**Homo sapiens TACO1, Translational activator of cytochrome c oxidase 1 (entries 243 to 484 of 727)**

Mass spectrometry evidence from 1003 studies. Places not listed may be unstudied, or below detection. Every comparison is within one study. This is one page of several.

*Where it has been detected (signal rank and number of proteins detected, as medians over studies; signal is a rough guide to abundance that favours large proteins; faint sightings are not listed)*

lentoid bodies — #2700 of 8700 (1 study)
HPAC cells — #1400 of 2400 (1 study)
SW1463 cells — #2700 of 8600 (1 study)
low-grade serous ovarian carcinoma cell lines — #2200 of 5500 (1 study)
SK-N-SH cells (Homo sapiens with Severe acute respiratory syndrome coronavirus 2) — #2000 of 4600 (1 study)
MEG-01 cells — #2500 of 7300 (2 studies, 2400 to 2600)
Mast97 cells — #2800 of 8700 (1 study)
iPS cells — #2400 of 6700 (2 studies, 2100 to 2700)
CD34+ hematopoietic stem/progenitor cells — #2500 of 7000 (1 study)
coronary artery smooth muscle cells — #1900 of 4000 (1 study)
RH36 cells — #1900 of 4300 (1 study)
HPNE cells — #2100 of 4900 (1 study)
DLD-1 cells — #1900 of 4200 (8 studies, middle half 1800 to 2700)
valve interstitial cells — #2600 of 7600 (1 study)
lung — #2800 of 8800 (3 studies, 1400 to 3300)
cardiac microtissue — #1700 of 3300 (1 study)
coronary artery endothelial cells — #1900 of 3900 (4 studies, 1300 to 2500)
iPSC-derived astrocytes (Homo sapiens with JC polyomavirus) — #2600 of 7600 (1 study)
JeKo-1 cells — #2200 of 5500 (1 study)
T24 cells — #2300 of 5700 (3 studies, 1300 to 2700)
CD4+ CAR-T cells — #2100 of 5100 (1 study)
RD cells — #2600 of 7700 (2 studies, 2300 to 3000)
SUIT-2 cells — #1500 of 2500 (1 study)
Caki-2 cells — #1700 of 3300 (1 study)
placenta — #1500 of 2500 (1 study)
occipital artery — #2000 of 4200 (1 study)
BT-474 cells — #2300 of 5800 (4 studies, 1100 to 2900)
2102Ep cells — #1700 of 3200 (1 study)
786-O cells — #1400 of 2200 (1 study)
liver sinusoidal endothelial cells — #2500 of 6800 (1 study)
urothelial tumoroids — #1900 of 3800 (1 study)
SW480 and SW620 cells — #1800 of 3700 (1 study)
N/TERT keratinocytes — #2100 of 4700 (1 study)
NCI-H660 cells — #3000 of 9500 (1 study)
ECRF24 cells — #1800 of 3300 (1 study)
Jurkat cells — #2500 of 6500 (14 studies, middle half 2100 to 3100)
iPSC-derived macrophages — #2500 of 6400 (2 studies, 2000 to 2900)
metastatic pancreatic ductal adenocarcinoma tumor — #2600 of 7000 (1 study)
UM-UC-3 cells — #2200 of 5200 (1 study)
HEL cells — #2300 of 5500 (1 study)
lung microvascular endothelial cells — #2100 of 4600 (1 study)
MDA-MB-231 cells — #2200 of 4900 (29 studies, middle half 1800 to 2900)
RPE1 cells — #2100 of 4600 (3 studies, 2000 to 2900)
adrenal medulla — #1500 of 2400 (1 study)
iPSC-derived midbrain dopaminergic neurons — #2600 of 6800 (2 studies, 2100 to 3000)
SKOV3-IP1 cells — #2500 of 6300 (1 study)
HFF-1 cells (Homo sapiens with Monkeypox virus) — #1700 of 3000 (1 study)
astrocytes — #2200 of 4800 (2 studies, 1700 to 2600)
KURAMOCHI cells — #2200 of 5100 (1 study)
HFE145 cells — #1500 of 2400 (1 study)
colon organoids — #2700 of 7500 (1 study)
Huh7 cells — #2700 of 7500 (8 studies, middle half 2300 to 3300)
pericytes — #2500 of 6500 (1 study)
MO3.13 cells — #1600 of 2600 (2 studies, 1200 to 2000)
U2OS cells — #2300 of 5200 (18 studies, middle half 1600 to 3400)
colon mucosa — #1900 of 3700 (4 studies, 1700 to 2500)
embryonic stem cells — #2800 of 8100 (4 studies, 1900 to 3500)
bronchial epithelial cells — #2300 of 5500 (1 study)
perirhinal cortex — #2200 of 4900 (1 study)
1321N1 cells — #3300 of 11000 (1 study)
THP-1 macrophages (Homo sapiens with Vaccinia virus) — #2700 of 7200 (1 study)
K562 cells — #2500 of 6100 (21 studies, middle half 2000 to 3200)
MUTZ-3 cells — #2000 of 4200 (1 study)
iPSC-derived neurons — #2600 of 6900 (5 studies, 1800 to 4100)
AC16 cells — #2500 of 6500 (2 studies, 2200 to 2900)
brain — #2100 of 4500 (4 studies, 1500 to 3300)
LS1034 cells — #2800 of 7900 (1 study)
bronchial epithelial cells (Homo sapiens with Severe acute respiratory syndrome coronavirus 2) — #2300 of 5400 (1 study)
monocyte-derived macrophages — #2400 of 5700 (7 studies, 1200 to 2700)
jejunal enterocytes — #2500 of 6200 (1 study)
cerebral cortex — #2400 of 5500 (4 studies, 1500 to 2700)
patient-derived glioblastoma cells — #2000 of 4100 (1 study)
mature monocyte-derived dendritic cells (Homo sapiens with human herpesvirus 1) — #2000 of 3800 (1 study)
HK-2 cells (Homo sapiens with Severe acute respiratory syndrome coronavirus 2) — #2100 of 4300 (1 study)
LS174T cells — #2200 of 4700 (2 studies, 1600 to 2800)
VL-17A cells — #2500 of 6100 (1 study)
HL-60 cells — #2400 of 5400 (3 studies, 1700 to 2500)
SK-MEL-28 cells — #3400 of 11000 (1 study)
glioblastoma primary cells — #1800 of 3200 (1 study)
fibroblasts — #2700 of 6800 (5 studies, 1900 to 4300)
HMEC-1 cells — #1900 of 3300 (1 study)
mobilized peripheral blood CD34+ cells — #3000 of 8300 (1 study)
intracellular in epithelial cells (Pseudomonas aeruginosa with Homo sapiens) — #2100 of 4200 (1 study)
mature monocyte-derived dendritic cells — #2000 of 3800 (1 study)
MM.1S cells — #2400 of 5600 (8 studies, middle half 2000 to 3100)
THP-1 cells (Homo sapiens with Semliki Forest virus) — #2300 of 4900 (1 study)
monocyte-derived mature dendritic cells (Homo sapiens with Human alphaherpesvirus 1) — #2000 of 3900 (1 study)
EGI-1 cells — #2500 of 5800 (1 study)
neural stem cells — #3000 of 8400 (2 studies, 2500 to 3500)
H9 embryonic stem cells — #2200 of 4600 (1 study)
U1 cells (Homo sapiens with Human immunodeficiency virus 1) — #2600 of 6400 (1 study)
memory T cells — #2500 of 5500 (1 study)
colorectal tumor — #2400 of 5100 (4 studies, 1700 to 3400)
midbrain organoids — #2600 of 6300 (1 study)
WPMY-1 cells — #1800 of 3100 (1 study)
Caco-2 cells — #2400 of 5200 (5 studies, 860 to 4700)
amniotic fluid cells — #1700 of 2700 (1 study)
OE19 cells — #1900 of 3200 (1 study)
induced neurons — #2900 of 7600 (3 studies, 2300 to 3600)
cardiac organoids — #2400 of 5200 (2 studies, 2300 to 2600)
skeletal muscle myotubes — #2000 of 3600 (1 study)
PNT1A cells — #2400 of 5300 (1 study)
MV4-11 cells — #2700 of 6300 (6 studies, 1900 to 3200)
KGN cells — #2100 of 4100 (3 studies, 1700 to 2700)
monocyte-derived mature dendritic cells — #2100 of 3900 (1 study)
sensorimotor cortex — #1900 of 3200 (1 study)
luminal progenitor cells — #2600 of 5800 (1 study)
KM12C cells — #2800 of 6800 (1 study)
trophectoderm-like cells — #3100 of 8600 (1 study)
organotypic epidermis — #2800 of 6700 (1 study)
urothelial tumor cells — #2100 of 3700 (1 study)
glioblastoma cells — #2500 of 5400 (4 studies, 1000 to 4000)
Huh7 cells (Homo sapiens with MERS coronavirus) — #2800 of 6900 (1 study)
induced pluripotent stem cells — #3000 of 7700 (14 studies, middle half 2500 to 3400)
brain microvascular endothelial cells — #2400 of 5100 (4 studies, 2300 to 3900)
A375 cells — #2600 of 6000 (13 studies, middle half 2100 to 3400)
kidney tubules — #2400 of 5000 (1 study)
differentiated neurons — #1900 of 3200 (1 study)
LN-229 cells — #1800 of 2900 (1 study)
Mono-Mac-6 cells — #2700 of 6000 (1 study)
chronic lymphocytic leukemia cells — #2000 of 3400 (2 studies, 1800 to 2200)
bronchial epithelial cells (Homo sapiens with Severe acute respiratory syndrome-related coronavirus) — #2600 of 5400 (1 study)
liver metastasis — #2900 of 7000 (1 study)
PEER cells — #2000 of 3400 (1 study)
NCI-H1568 cells — #2900 of 7200 (1 study)
MM6 cells — #2700 of 5900 (1 study)
P12-ICHIKAWA cells — #2000 of 3300 (1 study)
UPMD2 cells — #2000 of 3200 (1 study)
Flp-In T-REx 293 cells — #3200 of 8300 (1 study)
Hep3B2.1-7 cells — #2800 of 6600 (1 study)
peripheral blood leukocytes — #2200 of 4100 (1 study)
brown adipocytes — #1900 of 3100 (1 study)
HUVEC — #3000 of 7500 (4 studies, 2000 to 4500)
foreskin fibroblasts — #2500 of 5100 (2 studies, 1800 to 3200)
DAOY cells — #2700 of 5900 (2 studies, 2400 to 3000)
KARPAS-45 cells — #2000 of 3400 (1 study)
A2780 cells — #3000 of 7300 (3 studies, 2000 to 4000)
naive T cells — #2600 of 5400 (1 study)
THP-1 cells — #2700 of 6000 (11 studies, middle half 2400 to 3300)
CD4+ T cells — #3100 of 7700 (2 studies, 2500 to 3800)
esophagus — #2700 of 6000 (1 study)
MCF7 and T47D cells — #3000 of 7400 (1 study)
white matter — #2900 of 6900 (1 study)
SK-MEL-239 cells — #2400 of 4700 (1 study)
RKO cells — #2700 of 5600 (8 studies, middle half 2000 to 3300)
hepatocyte-like cells — #2000 of 3300 (1 study)
AC16 cells (Homo sapiens with Severe acute respiratory syndrome coronavirus 2) — #2300 of 4400 (1 study)
endothelial cells — #2300 of 4300 (1 study)
dermal lymphatic endothelial cells — #2400 of 4600 (1 study)
temporal cortex — #2500 of 4800 (2 studies, 2300 to 2600)
thoracic aorta — #3000 of 6800 (1 study)
MOLM-13 cells — #2700 of 5800 (3 studies, 810 to 3200)
gastric cancer cell lines — #3100 of 7500 (1 study)
KM12SM cells — #2900 of 6700 (1 study)
adrenal gland — #3000 of 6900 (2 studies, 2100 to 3800)
middle temporal gyrus — #2000 of 3200 (1 study)
HSMM-C3 cells — #2300 of 4100 (1 study)
T cells — #2300 of 4200 (2 studies, 2200 to 2500)
IMR-90 cells — #3100 of 7500 (1 study)
pericytes (Homo sapiens with Severe acute respiratory syndrome coronavirus 2) — #2900 of 6500 (1 study)
head and neck squamous cell carcinoma tumor — #3500 of 9200 (1 study)
KM12L4a cells — #2700 of 5600 (1 study)
OPM-2 cells — #3300 of 8100 (1 study)
PL-21 cells — #2800 of 5700 (1 study)
A375R cells — #2700 of 5600 (1 study)
adipose tissue mast cells — #2000 of 3000 (1 study)
ABC-1 cells — #2100 of 3300 (1 study)
U937 cells — #2900 of 6100 (4 studies, 2500 to 3100)
Ishikawa cells — #2700 of 5400 (2 studies, 2000 to 3400)
OCI-AML2 cells — #2400 of 4400 (2 studies, 1600 to 3300)
pericytes (Homo sapiens with Human immunodeficiency virus 1 with Severe acute respiratory syndrome coronavirus 2) — #3000 of 6500 (1 study)
Caco-2 cells (Homo sapiens with Severe acute respiratory syndrome coronavirus 2) — #2600 of 5100 (4 studies, 1100 to 5000)
SD-1 cells — #2800 of 5700 (1 study)
kidney tubular epithelial cells — #3500 of 9200 (1 study)
RERF-LC-KJ cells — #2100 of 3300 (1 study)
SIG-M5 cells — #2800 of 5800 (1 study)
fibroblasts (Homo sapiens with human cytomegalovirus) — #3000 of 6600 (1 study)
iPSC-derived microglia — #2600 of 5000 (2 studies, 2100 to 3200)
hippocampus — #2400 of 4200 (3 studies, 2400 to 2500)
BxPC-3 cells — #2200 of 3300 (3 studies, 1500 to 2200)
CD4+CCR6+ T cells — #2600 of 5000 (1 study)
H4 neuroglioma cells — #2200 of 3500 (1 study)
LPS141 cells — #3100 of 6600 (1 study)
iPSC-derived astrocytes — #3100 of 6800 (4 studies, 1800 to 4800)
THP-1 macrophages — #2800 of 5500 (5 studies, 1500 to 3100)
dental pulp stem cells — #2500 of 4400 (1 study)
HCT-15 cells — #2900 of 5900 (2 studies, 1700 to 4100)
Ewing sarcoma xenograft tumors (Homo sapiens with Mus musculus) — #2800 of 5600 (1 study)
SET-2 cells — #2900 of 5900 (1 study)
GAMG cells — #3200 of 7000 (2 studies, 2800 to 3500)
HEL92.1.7 cells — #2900 of 5800 (1 study)
WM239A cells — #3200 of 7200 (1 study)
MEL202 R625G-DEG cells — #3400 of 7900 (1 study)
SKM-1 cells — #2900 of 6000 (1 study)
ileum — #2300 of 3500 (1 study)
PLB-985 cells — #2900 of 5900 (1 study)
mesenchymal stem cells — #3000 of 6300 (3 studies, 1500 to 3100)
HFFF-TERT fibroblasts (Homo sapiens with human cytomegalovirus) — #2900 of 5800 (1 study)
cerebellum — #2300 of 3500 (2 studies, 2200 to 2300)
leukemic stem/progenitor cells — #3400 of 7800 (1 study)
pancreas — #3000 of 6200 (3 studies, 960 to 3500)
breast tumor — #2600 of 4600 (3 studies, 1700 to 3500)
SQ20B cells — #2200 of 3200 (1 study)
cardiac endothelial cells — #3500 of 8400 (1 study)
EOL-1 cells — #2900 of 5900 (1 study)
MelJuSo cells — #2700 of 5000 (2 studies, 2100 to 3400)
DKFZ-BT40 cells — #2900 of 5600 (1 study)
HCCLM3 cells — #2900 of 5800 (1 study)
teratoma — #2300 of 3400 (1 study)
U251 cells — #2900 of 5400 (3 studies, 1400 to 3200)
melanoma — #3300 of 7400 (2 studies, 3300 to 3400)
AML cells — #3000 of 6000 (3 studies, 1300 to 3100)
macrophages — #2400 of 3900 (1 study)
SCC61 cells — #2300 of 3300 (1 study)
A673 cells — #3000 of 5900 (2 studies, 2700 to 3300)
iPSC-derived retinal pigment epithelium — #3400 of 7600 (1 study)
ML-2 cells — #3000 of 5800 (1 study)
Panc-1 cells — #3200 of 6600 (5 studies, 1600 to 3700)
ERα-CALUX cells — #2700 of 4700 (1 study)
ovarian tumor — #3400 of 7300 (3 studies, 3400 to 3700)
HFFF-TERT fibroblasts (Homo sapiens with Human betaherpesvirus 5) — #3300 of 7000 (2 studies, 3100 to 3500)
peripheral blood leukemia cells — #3000 of 5600 (3 studies, 2600 to 3200)
MDA-MB-468 cells — #3200 of 6700 (3 studies, 2900 to 3600)
RPMI-8226 cells — #3100 of 6200 (2 studies, 2100 to 4100)
monocyte-derived mature dendritic cells (Homo sapiens with Human alphaherpesvirus 2) — #2500 of 3900 (1 study)
pluripotent stem cell-derived neurons — #2500 of 4100 (1 study)
prefrontal cortex — #3700 of 8500 (1 study)
neural progenitor cells — #3400 of 7300 (3 studies, 1600 to 4100)
NCI-H929 cells — #3700 of 8500 (1 study)
cortical organoids — #3000 of 5400 (2 studies, 2300 to 3700)
UT-7 cells — #3100 of 5900 (1 study)
naive pluripotent stem cells — #2600 of 4300 (1 study)
Purkinje cells — #2300 of 3400 (1 study)
bone marrow stromal stem cells — #2400 of 3700 (1 study)
patient-derived tumoroids — #3300 of 6600 (1 study)
placenta barrier model — #3400 of 7000 (1 study)
OE33 cells — #2700 of 4600 (2 studies, 2300 to 3200)
BEAS-2B cells — #2900 of 5100 (2 studies, 1200 to 4600)
ME-1 cells — #3100 of 5800 (1 study)
CD34+ bone marrow cells — #2600 of 4100 (1 study)
A549-hACE2 cells (Homo sapiens with Severe acute respiratory syndrome coronavirus 2) — #3300 of 6700 (1 study)
H441 cells — #3600 of 7700 (2 studies, 2900 to 4300)